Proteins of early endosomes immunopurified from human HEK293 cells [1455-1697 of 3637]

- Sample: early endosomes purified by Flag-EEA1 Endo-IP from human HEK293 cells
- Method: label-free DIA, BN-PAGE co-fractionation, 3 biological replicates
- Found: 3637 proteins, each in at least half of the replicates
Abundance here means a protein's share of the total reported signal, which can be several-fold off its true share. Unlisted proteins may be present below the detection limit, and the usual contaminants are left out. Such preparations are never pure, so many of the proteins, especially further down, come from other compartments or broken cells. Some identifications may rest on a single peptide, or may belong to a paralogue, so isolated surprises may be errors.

- SLC35B2 Adenosine 3'-phospho 5'-phosphosulfate transporter 1 — 44 ppm
- HSP90AB4P Putative heat shock protein HSP 90-beta 4 — 44 ppm
- TMEM175 Endosomal/lysosomal proton channel TMEM175 — 44 ppm
- SEC61A1 Protein transport protein Sec61 subunit alpha isoform 1 — 44 ppm
- BMPR1A Bone morphogenetic protein receptor type-1A — 44 ppm
- DYNC1H1 Cytoplasmic dynein 1 heavy chain 1 — 44 ppm
- GDI1 Rab GDP dissociation inhibitor alpha — 44 ppm
- GPR108 Protein GPR108 — 44 ppm
- OTUD6B Deubiquitinase OTUD6B — 44 ppm
- PLXND1 Plexin-D1 — 44 ppm
- NDUFS1 NADH-ubiquinone oxidoreductase 75 kDa subunit, mitochondrial — 44 ppm
- NHERF1 Na(+)/H(+) exchange regulatory cofactor NHE-RF1 — 44 ppm
- HADH Hydroxyacyl-coenzyme A dehydrogenase, mitochondrial — 44 ppm
- USP8 Ubiquitin carboxyl-terminal hydrolase 8 — 43 ppm
- BLMH Bleomycin hydrolase — 43 ppm
- DAD1 Dolichyl-diphosphooligosaccharide--protein glycosyltransferase subunit DAD1 — 43 ppm
- SCP2 Sterol carrier protein 2 — 43 ppm
- MORC2 ATPase MORC2 — 43 ppm
- SFT2D3 Vesicle transport protein SFT2C — 43 ppm
- RUBCN Run domain Beclin-1-interacting and cysteine-rich domain-containing protein — 43 ppm
- LIMCH1 LIM and calponin homology domains-containing protein 1 — 43 ppm
- TARS1 Threonine--tRNA ligase 1, cytoplasmic — 43 ppm
- VAC14 Protein VAC14 homolog — 43 ppm
- HLA-DPB1 HLA class II histocompatibility antigen, DP beta 1 chain — 43 ppm
- RAB27B/RAB27A Ras-related protein Rab-27B — 43 ppm
- JMJD1C Probable JmjC domain-containing histone demethylation protein 2C — 43 ppm
- ASIC1 Acid-sensing ion channel 1 — 43 ppm
- GRSF1 G-rich sequence factor 1 — 43 ppm
- RPL8 Large ribosomal subunit protein uL2 — 43 ppm
- EBP 3-beta-hydroxysteroid-Delta(8),Delta(7)-isomerase — 43 ppm
- RPS2 Small ribosomal subunit protein uS5 — 43 ppm
- AP3D1 AP-3 complex subunit delta-1 — 43 ppm
- A8MUA0 Putative UPF0607 protein ENSP00000381514 — 43 ppm
- LAMB1 Laminin subunit beta-1 — 43 ppm
- FGFR1/FGFR4/FGFR3 Fibroblast growth factor receptor 1 — 42 ppm
- TUBA4B Tubulin-like protein alpha-4B — 42 ppm
- LRRC75A Leucine-rich repeat-containing protein 75A — 42 ppm
- LRP2 Low-density lipoprotein receptor-related protein 2 — 42 ppm
- A1BG Alpha-1B-glycoprotein — 42 ppm
- TFAM Transcription factor A, mitochondrial — 42 ppm
- SLC47A1 Multidrug and toxin extrusion protein 1 — 42 ppm
- PDCD6 Programmed cell death protein 6 — 42 ppm
- SLC26A11 Sodium-independent sulfate anion transporter — 42 ppm
- RUVBL2 RuvB-like 2 — 42 ppm
- SLC6A9 Sodium- and chloride-dependent glycine transporter 1 — 42 ppm
- EIF4A1 Eukaryotic initiation factor 4A-I — 42 ppm
- SYTL4 Synaptotagmin-like protein 4 — 42 ppm
- SLC35A5 UDP-sugar transporter protein SLC35A5 — 42 ppm
- MDFIC MyoD family inhibitor domain-containing protein — 42 ppm
- EIF3L Eukaryotic translation initiation factor 3 subunit L — 41 ppm
- EMB Embigin — 41 ppm
- UBE2V1/UBE2V2 Ubiquitin-conjugating enzyme E2 variant 1 — 41 ppm
- MARCHF8 E3 ubiquitin-protein ligase MARCHF8 — 41 ppm
- SRRM2 Serine/arginine repetitive matrix protein 2 — 41 ppm
- SLC2A12 Solute carrier family 2, facilitated glucose transporter member 12 — 41 ppm
- MYO5A Unconventional myosin-Va — 41 ppm
- PSMC1 26S proteasome regulatory subunit 4 — 41 ppm
- MCF2L Guanine nucleotide exchange factor DBS — 41 ppm
- LSR Lipolysis-stimulated lipoprotein receptor — 41 ppm
- TMEM134 Transmembrane protein 134 — 41 ppm
- MEGF9 Multiple epidermal growth factor-like domains protein 9 — 41 ppm
- EDIL3 EGF-like repeat and discoidin I-like domain-containing protein 3 — 41 ppm
- GAL Galanin peptides — 41 ppm
- PALM Paralemmin-1 — 40 ppm
- YWHAG 14-3-3 protein gamma — 40 ppm
- TRPM4 Transient receptor potential cation channel subfamily M member 4 — 40 ppm
- INPP5A Inositol polyphosphate-5-phosphatase A — 40 ppm
- SPTAN1 Spectrin alpha chain, non-erythrocytic 1 — 40 ppm
- COL18A1 Collagen alpha-1(XVIII) chain — 40 ppm
- CCDC18 Coiled-coil domain-containing protein 18 — 40 ppm
- PRKCSH Glucosidase 2 subunit beta — 40 ppm
- PPM1B Protein phosphatase 1B — 40 ppm
- NLGN1 Neuroligin-1 — 40 ppm
- CPNE1 Copine-1 — 40 ppm
- RPL23A Large ribosomal subunit protein uL23 — 40 ppm
- MFSD6 Major facilitator superfamily domain-containing protein 6 — 40 ppm
- WSCD1 Sialate:O-sulfotransferase 1 — 40 ppm
- UNC79 Protein unc-79 homolog — 40 ppm
- ADAM23 Disintegrin and metalloproteinase domain-containing protein 23 — 40 ppm
- CNTN1 Contactin-1 — 40 ppm
- ARF4 ADP-ribosylation factor 4 — 40 ppm
- ERO1A ERO1-like protein alpha — 39 ppm
- MICALL1 MICAL-like protein 1 — 39 ppm
- LHFPL6 LHFPL tetraspan subfamily member 6 protein — 39 ppm
- RBAK RB-associated KRAB zinc finger protein — 39 ppm
- NIPSNAP1 Protein NipSnap homolog 1 — 39 ppm
- FN1 Fibronectin — 39 ppm
- PPM1F Protein phosphatase 1F — 39 ppm
- UNC13B/UNC13A Protein unc-13 homolog B — 39 ppm
- SEC22B Vesicle-trafficking protein SEC22b — 39 ppm
- MYO1C Unconventional myosin-Ic — 39 ppm
- GOT2 Aspartate aminotransferase, mitochondrial — 39 ppm
- CCT5 T-complex protein 1 subunit epsilon — 39 ppm
- COMT Catechol O-methyltransferase — 39 ppm
- PRKACA/PRKACB cAMP-dependent protein kinase catalytic subunit alpha — 39 ppm
- BROX BRO1 domain-containing protein BROX — 39 ppm
- MAIP1 m-AAA protease-interacting protein 1, mitochondrial — 39 ppm
- KPNB1 Importin subunit beta-1 — 39 ppm
- BLTP1 Bridge-like lipid transfer protein family member 1 — 39 ppm
- NDUFAF2 NADH dehydrogenase [ubiquinone] 1 alpha subcomplex assembly factor 2 — 39 ppm
- ITPR1 Inositol 1,4,5-trisphosphate-gated calcium channel ITPR1 — 39 ppm
- PMPCB Mitochondrial-processing peptidase subunit beta — 39 ppm
- RPL26/RPL26L1 Large ribosomal subunit protein uL24 — 38 ppm
- COL1A2 Collagen alpha-2(I) chain — 38 ppm
- TMEM63C Osmosensitive cation channel TMEM63C — 38 ppm
- S1PR2 Sphingosine 1-phosphate receptor 2 — 38 ppm
- PGAM1 Phosphoglycerate mutase 1 — 38 ppm
- DCBLD2 Discoidin, CUB and LCCL domain-containing protein 2 — 38 ppm
- MMP15 Matrix metalloproteinase-15 — 38 ppm
- CLCN4 H(+)/Cl(-) exchange transporter 4 — 38 ppm
- ACE2 Angiotensin-converting enzyme 2 — 38 ppm
- MAN2A1 Alpha-mannosidase 2 — 38 ppm
- LRP12 Low-density lipoprotein receptor-related protein 12 — 38 ppm
- WASHC5 WASH complex subunit 5 — 38 ppm
- AHCYL2 Adenosylhomocysteinase 3 — 38 ppm
- CYC1 Cytochrome c1, heme protein, mitochondrial — 38 ppm
- GOLGB1 Golgin subfamily B member 1 — 38 ppm
- PLA2G7 Platelet-activating factor acetylhydrolase — 38 ppm
- CTNNB1 Catenin beta-1 — 38 ppm
- ACVR1B Activin receptor type-1B — 38 ppm
- ARPC2 Actin-related protein 2/3 complex subunit 2 — 38 ppm
- NDUFS2 NADH dehydrogenase [ubiquinone] iron-sulfur protein 2, mitochondrial — 37 ppm
- DST Dystonin — 37 ppm
- H2BC26 Histone H2B type 3-B — 37 ppm
- SULF1 Extracellular sulfatase Sulf-1 — 37 ppm
- ADCY6/ADCY5 Adenylate cyclase type 6 — 37 ppm
- PRMT1 Protein arginine N-methyltransferase 1 — 37 ppm
- ANKIB1 Ankyrin repeat and IBR domain-containing protein 1 — 37 ppm
- TPRG1L Tumor protein p63-regulated gene 1-like protein — 37 ppm
- PIEZO1 Piezo-type mechanosensitive ion channel component 1 — 37 ppm
- TAGLN2 Transgelin-2 — 37 ppm
- PSMB6 Proteasome subunit beta type-6 — 37 ppm
- RADIL Ras-associating and dilute domain-containing protein — 37 ppm
- PSMA4 Proteasome subunit alpha type-4 — 37 ppm
- LMNB1 Lamin-B1 — 37 ppm
- TMEM132E Transmembrane protein 132E — 37 ppm
- TMEM87B Transmembrane protein 87B — 37 ppm
- SLC9B2 Sodium/hydrogen exchanger 9B2 — 36 ppm
- GDI2 Rab GDP dissociation inhibitor beta — 36 ppm
- SLC35C2 Solute carrier family 35 member C2 — 36 ppm
- ENDOD1 Endonuclease domain-containing 1 protein — 36 ppm
- S100A9 Protein S100-A9 — 36 ppm
- MTIF2 Mitochondrial translational initiation factor 2 — 36 ppm
- STX2 Syntaxin-2 — 36 ppm
- TBC1D9 TBC1 domain family member 9 — 36 ppm
- PTGES2 Prostaglandin E synthase 2 — 36 ppm
- PKN3 Serine/threonine-protein kinase N3 — 36 ppm
- STK38 Serine/threonine-protein kinase 38 — 36 ppm
- KRAS GTPase KRas — 36 ppm
- CCDC50 Coiled-coil domain-containing protein 50 — 36 ppm
- PSMA3 Proteasome subunit alpha type-3 — 36 ppm
- DCBLD1 Discoidin, CUB and LCCL domain-containing protein 1 — 36 ppm
- FH Fumarate hydratase, mitochondrial — 36 ppm
- MLEC Malectin — 36 ppm
- CLPP ATP-dependent Clp protease proteolytic subunit, mitochondrial — 35 ppm
- WASHC4 WASH complex subunit 4 — 35 ppm
- COL25A1 Collagen alpha-1(XXV) chain — 35 ppm
- FDXR NADPH:adrenodoxin oxidoreductase, mitochondrial — 35 ppm
- NEURL4 Neuralized-like protein 4 — 35 ppm
- FAF2 FAS-associated factor 2 — 35 ppm
- STXBP2 Syntaxin-binding protein 2 — 35 ppm
- MEGF8 Multiple epidermal growth factor-like domains protein 8 — 35 ppm
- SCO1 Protein SCO1 homolog, mitochondrial — 35 ppm
- ACSL4/ACSL3 Long-chain-fatty-acid--CoA ligase 4 — 35 ppm
- ACTR1A Alpha-centractin — 35 ppm
- MME Neprilysin — 35 ppm
- PRKCA Protein kinase C alpha type — 35 ppm
- NEU3 Sialidase-3 — 35 ppm
- NAALAD2 N-acetylated-alpha-linked acidic dipeptidase 2 — 35 ppm
- PA2G4 Proliferation-associated protein 2G4 — 35 ppm
- ACAP2 Arf-GAP with coiled-coil, ANK repeat and PH domain-containing protein 2 — 35 ppm
- PACSIN2 Protein kinase C and casein kinase substrate in neurons protein 2 — 34 ppm
- SLC30A7 Zinc transporter 7 — 34 ppm
- SLC5A6 Sodium-dependent multivitamin transporter — 34 ppm
- CPNE3 Copine-3 — 34 ppm
- NME2 Nucleoside diphosphate kinase B — 34 ppm
- COL4A2 Collagen alpha-2(IV) chain — 34 ppm
- BTN2A1/BTN2A2 Butyrophilin subfamily 2 member A1 — 34 ppm
- LAMC1 Laminin subunit gamma-1 — 34 ppm
- ANXA7 Annexin A7 — 34 ppm
- LRIG1 Leucine-rich repeats and immunoglobulin-like domains protein 1 — 34 ppm
- GGT1 Glutathione hydrolase 1 proenzyme — 34 ppm
- TMEM237 Transmembrane protein 237 — 34 ppm
- ADGRG2 Adhesion G-protein coupled receptor G2 — 34 ppm
- SIGMAR1 Sigma non-opioid intracellular receptor 1 — 34 ppm
- RAB3A Ras-related protein Rab-3A — 34 ppm
- TOMM70 Mitochondrial import receptor subunit TOM70 — 34 ppm
- APLP1 Amyloid beta precursor like protein 1 — 34 ppm
- RDH11 Retinol dehydrogenase 11 — 34 ppm
- GTF2I General transcription factor II-I — 34 ppm
- IMMT MICOS complex subunit MIC60 — 34 ppm
- SLC2A3 Solute carrier family 2, facilitated glucose transporter member 3 — 34 ppm
- API5 Apoptosis inhibitor 5 — 34 ppm
- TM9SF1 Transmembrane 9 superfamily member 1 — 33 ppm
- ZDHHC18 Palmitoyltransferase ZDHHC18 — 33 ppm
- EIF3CL/EIF3C Eukaryotic translation initiation factor 3 subunit C-like protein — 33 ppm
- IDH1 Isocitrate dehydrogenase [NADP] cytoplasmic — 33 ppm
- ARL6IP1 ADP-ribosylation factor-like protein 6-interacting protein 1 — 33 ppm
- EPHB2/EPHA7 Ephrin type-B receptor 2 — 33 ppm
- PRKAR2A cAMP-dependent protein kinase type II-alpha regulatory subunit — 33 ppm
- TMED7 Transmembrane emp24 domain-containing protein 7 — 33 ppm
- HSDL2 Hydroxysteroid dehydrogenase-like protein 2 — 33 ppm
- PLOD1 Procollagen-lysine,2-oxoglutarate 5-dioxygenase 1 — 33 ppm
- PPL Periplakin — 33 ppm
- HYOU1 Hypoxia up-regulated protein 1 — 33 ppm
- LYPLA1 Acyl-protein thioesterase 1 — 33 ppm
- APBB2 Amyloid beta precursor protein binding family B member 2 — 33 ppm
- USP12 Ubiquitin carboxyl-terminal hydrolase 12 — 33 ppm
- AKAP12 A-kinase anchor protein 12 — 33 ppm
- CHMP1A Charged multivesicular body protein 1a — 33 ppm
- HPRT1 Hypoxanthine-guanine phosphoribosyltransferase — 33 ppm
- RPL35 Large ribosomal subunit protein uL29 — 32 ppm
- TMX3 Protein disulfide-isomerase TMX3 — 32 ppm
- RHOU Rho-related GTP-binding protein RhoU — 32 ppm
- IPO5 Importin-5 — 32 ppm
- CALU Calumenin — 32 ppm
- OSBPL1A Oxysterol-binding protein-related protein 1 — 32 ppm
- FZD1 Frizzled-1 — 32 ppm
- EIF3I Eukaryotic translation initiation factor 3 subunit I — 32 ppm
- COL6A1 Collagen alpha-1(VI) chain — 32 ppm
- ERP44 Endoplasmic reticulum resident protein 44 — 32 ppm
- LIMA1 LIM domain and actin-binding protein 1 — 32 ppm
- SPECC1 Cytospin-B — 32 ppm
- RUVBL1 RuvB-like 1 — 32 ppm
- STIMATE Store-operated calcium entry regulator STIMATE — 32 ppm
- SLC8A1 Sodium/calcium exchanger 1 — 32 ppm
- NSDHL Sterol-4-alpha-carboxylate 3-dehydrogenase, decarboxylating — 32 ppm
- AKNAD1 AKNA domain containing 1 — 32 ppm
- ERBB2 Receptor tyrosine-protein kinase erbB-2 — 32 ppm
- GEMIN2 Gem-associated protein 2 — 32 ppm
- PSMC2 26S proteasome regulatory subunit 7 — 32 ppm
- HSPB1 Heat shock protein beta-1 — 32 ppm
- NOTCH4 Neurogenic locus notch homolog protein 4 — 32 ppm, detected in 2 of 3
- ULBP1 UL16-binding protein 1 — 32 ppm
- SDC3 Syndecan-3 — 32 ppm
- S100A8 Protein S100-A8 — 32 ppm
- MRTFA Myocardin-related transcription factor A — 31 ppm
- PPA2 Inorganic pyrophosphatase 2, mitochondrial — 31 ppm
- PRKAR1A cAMP-dependent protein kinase type I-alpha regulatory subunit — 31 ppm
- EIF3D Eukaryotic translation initiation factor 3 subunit D — 31 ppm
- LBR Delta(14)-sterol reductase LBR — 31 ppm
- RPL5 Large ribosomal subunit protein uL18 — 31 ppm
- RPL31 Large ribosomal subunit protein eL31 — 31 ppm